**Lipid composition of mouse sciatic nerve on a low-fat control diet at 16 weeks**

Male C57BL/6 mice were fed a purified control diet with 10% of calories from fat from 5 weeks of age. Whole sciatic nerves were collected at 16 weeks and analysed by reversed-phase LC-MS lipidomics in positive ion mode. This is the control arm of a study on how high-fat feeding and streptozotocin-induced diabetes affect peripheral neuropathy.

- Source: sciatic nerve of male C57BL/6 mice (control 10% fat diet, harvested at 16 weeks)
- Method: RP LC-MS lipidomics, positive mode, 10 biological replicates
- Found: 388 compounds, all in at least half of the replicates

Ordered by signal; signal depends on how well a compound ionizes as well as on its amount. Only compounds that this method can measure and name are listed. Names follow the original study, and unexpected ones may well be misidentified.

- TG 50:1
- SM 34:1
- SM 42:2
- PE P-36:2
- TG 52:3
- PE 36:2
- TG 50:2
- TG 52:4
- TG 50:3
- PC 32:0
- SM 42:1
- TG 54:3
- SM 36:1
- PC 36:2
- TG 48:2
- TG 54:4
- SM 38:1
- PE P-36:1
- PE P-34:1
- PC 38:6
- TG 48:1
- PE P-38:4
- SM 40:1
- TG 50:4
- PE 36:1
- TG 48:3
- TG 54:5
- PE 34:1
- TG 52:5
- PE 38:5
- TG 54:2
- TG 52:1
- PC 36:4
- PE 38:4
- TG 51:2
- TG 46:1
- LPC 16:0
- TG 56:4
- LPE 18:1
- TG 46:2
- TG 54:6
- PE 38:6
- TG 51:3
- LPC 18:1
- PE P-40:6
- SM 40:2
- CE 20:5
- SM 41:2
- PC 42:1
- PE P-38:6
- SM 38:0
- PC 36:3
- SM 40:0
- PE 42:1
- PE P-40:5
- SM 42:0
- SM 36:2
- PE 34:2
- PE P-34:2
- PE 36:3
- LPC 18:0
- PE 36:4
- PE 40:6
- TG 50:0
- PE 40:7
- TG 48:0
- TG 52:6
- PE P-40:4
- TG 49:1
- PE 35:1
- LPC 24:0
- SM 41:1
- LPC 20:5
- TG 56:3
- DG 38:4
- TG 64:15
- PE 40:8
- PE P-36:4
- SM 44:2
- SM 34:2
- SM 38:2
- TG 50:5
- PC 42:3
- CE 18:3
- SM 35:0
- TG 54:7
- TG 53:3
- TG 56:5
- TG 46:3
- TG 44:1
- PE P-32:1
- TG 56:7
- TG 53:2
- PC 37:4 or PE 40:4
- TG 56:6
- PC 38:8
- PC 30:0
- SM 36:0
- PE P-38:3
- TG 49:2
- TG 54:1
- TG 58:7
- PE P-38:1
- PC 40:1
- TG 44:2
- PC 42:2
- PC 34:2
- PE 40:1
- PC 38:7
- TG 46:0
- PS 36:2
- PC 34:1
- PE 40:5
- LPE 18:3
- SM 44:1
- TG 56:8
- LPE 18:0
- SM 43:2
- TG 51:1
- TG 49:3
- PE 38:3
- PE 44:1
- PC 36:5
- LPC P-18:0
- TG 56:2
- CE 22:5
- TG 52:0
- PE 36:5
- LPC 22:0
- TG 55:3
- PE 34:3
- TG 53:4
- PE 41:1
- DG 36:3
- SM 42:4
- PC 34:5
- PE 42:2
- TG 42:0
- PE 36:0
- PC 32:1
- PE 32:1
- SM 41:0
- CE 17:1
- PE 38:2
- PC 36:1
- PE 38:1
- SM 37:1
- SM 39:1
- LPE 16:0
- PE P-38:2
- LPE 20:4
- TG 51:4
- DG 42:10
- DG 36:2
- PC 40:7
- PE P-42:4
- DG 34:2
- PE P-42:6
- PC 42:6
- PE P-40:1
- PC 37:5
- DG 36:1
- LPC 18:2
- TG 53:6
- TG 42:1
- TG 58:8
- SM 32:1
- TG 54:8
- LPC 20:4
- DG 42:1
- PE 40:2
- TG 53:1
- LPC 16:1
- SM 43:1
- TG 55:2
- PE 38:7
- DG 38:3
- SM 33:1
- PC 44:1
- PC 43:1
- PE 37:4
- LPE 22:6
- TG 40:1
- PS 38:4
- PC 41:1
- DG 36:4
- PE 32:2
- PC 44:5
- DG 42:2
- PC 34:3
- TG 58:6
- TG 52:7
- SM 39:0
- PC 44:12
- TG 58:9
- PE P-32:0
- PE 42:8
- DG 40:4
- PE 35:2
- PC 32:2
- PC 34:4
- PC 39:6
- LPC 20:0
- TG 53:5
- LPE 22:4
- TG 51:5
- TG 58:5
- LPC 20:3
- LPC 22:6
- PC 46:6
- PC 42:4
- TG 56:9
- PE 44:2
- PE 33:0
- PE P-36:5
- SM 39:2
- LPC 24:1
- LPC 26:0
- PC 40:2
- TG 58:4
- PC 36:6
- PE P-34:0
- PC 28:0
- PE 17:1
- PC 30:1
- LPC 23:0
- PC 42:7
- PE 21:4
- DG 32:1
- LPE 20:3
- LPE 18:2
- PE 42:5
- PE 19:2
- SM 34:0
- DG 34:3
- DG 40:1
- PC 39:4
- PC 46:4
- TG 58:10
- SM 32:0
- MG 18:1
- DG 38:5
- TG 58:2
- SM 37:2
- LPC 19:0
- PE 17:0
- PE 33:1
- DG 32:2
- PC 44:4
- PC 33:2
- DG 38:1
- TG 60:11
- LPC 14:0
- LPE 22:5
- TG 56:1
- DG 34:0
- TG 53:0
- LPC 25:0
- PC 44:6
- TG 40:0
- LPC 20:1
- TG 58:3
- PE 44:4
- LPE 16:1
- TG 49:0
- PS 42:1
- PE 37:5
- PE 23:4
- DG 38:6
- LPC 17:1
- DG 40:6
- TG 55:6
- LPE 20:0
- LPE 20:1
- LPC 22:1
- DG 32:0
- LPC 26:1
- PC 38:5
- TG 58:11
- SM 35:2
- TG 57:3
- LPE 24:0
- LPE 22:1
- SM 44:0
- PC 38:4
- DG 38:2
- TG 60:10
- DG 34:1
- MG 18:0
- TG 60:8
- LPE 24:4
- DG 30:0
- TG 60:7
- LPC 18:3
- PS 38:5
- LPC 22:4
- LPE 22:0
- LPC 15:0
- LPC 20:2
- TG 56:10
- PE 39:6
- TG 60:12
- TG 58:1
- LPE 20:5
- PE 32:0
- PC 40:8
- TG 57:2
- SM 30:1
- TG 57:7
- SM 40:4
- LPE 24:1
- SM 32:2
- PS 44:10
- TG 55:1
- DG 40:5
- DG 40:2
- DG 40:8
- LPC 22:5
- SM with a 21:0 acyl chain
- SM 43:0
- TG 56:0
- PC 41:4
- TG 62:8
- DG 36:0
- PC 40:10
- CE 18:2
- PC 40:6
- DG 36:5
- LPC 21:0
- LPE 19:0
- DG 44:2
- DG 35:1
- DG 44:1
- PC 42:9
- LPC 26:2
- SM 41:4
- TG 54:0
- DG 30:2
- PE P-30:0
- PC 36:7
- DG 42:4
- DG 41:1
- PE 23:1
- TG 62:12
- PE 25:4
- TG 57:1
- DG 38:7
- SM 33:2
- CE 16:1
- SM 38:4
- PC 42:10
- LPC P-20:0
- PE 18:1
- SM 31:1
- TG 62:15
- CE 18:1
- DG 30:1
- DG 40:7
- DG 34:4
- CE 16:0
- TG 62:13
- PE 21:1
- DG 33:1
- DG 43:1
- TG 64:16
- DG 32:3
- PC P-44:4
- CE 20:4
- DG 37:1
- SM with a 21:1 acyl chain
- PC 40:9
- CE 22:6
- LPE 17:0
- TG 60:13
- CE 20:3
- DG 35:3
- DG 35:2
- CE 22:4
- TG 62:14
- TG 62:1
- TG 52:2
- DG 31:0
- CE 18:0
- TG 60:14
- TG 58:12
- DG 38:0
- SM 30:0
- DG 33:0

Sphingomyelins such as SM 34:1 and SM 42:2 and ethanolamine plasmalogens such as PE P-36:2 are prominent, which fits the myelin that wraps peripheral axons. The many abundant triglycerides most likely come from the epineurial fat that surrounds the nerve rather than from nerve fibres.